# UL80 – Capsid scaffolding protein in Human cytomegalovirus [Q6SW62]

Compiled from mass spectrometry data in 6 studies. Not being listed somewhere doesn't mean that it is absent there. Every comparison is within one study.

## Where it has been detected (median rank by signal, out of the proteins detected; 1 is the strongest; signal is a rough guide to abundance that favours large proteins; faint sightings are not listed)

HFFF2 cells (Homo sapiens with Human betaherpesvirus 5) [rank 200 of 6800 (1 study)]
HFFF-TERT fibroblasts (Homo sapiens with Human betaherpesvirus 5) [rank 980 of 7000 (2 studies, 270 to 1700)]
HFFF-TERT fibroblasts (Homo sapiens with human cytomegalovirus) [rank 3200 of 5800 (1 study)]

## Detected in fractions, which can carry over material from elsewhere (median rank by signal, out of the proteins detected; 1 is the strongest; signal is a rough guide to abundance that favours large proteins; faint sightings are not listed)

virions (Human betaherpesvirus 5 with Homo sapiens) [rank 140 of 2300 (2 studies, 130 to 140)]